**PC O-16:1_20:1**

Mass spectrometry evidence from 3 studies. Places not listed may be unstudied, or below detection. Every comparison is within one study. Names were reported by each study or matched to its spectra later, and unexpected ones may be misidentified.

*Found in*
  tongue (Homo sapiens): 1 study
  PANC-1 cells (Homo sapiens): 1 study
  cultured cells (Mycoplasma mycoides): 1 study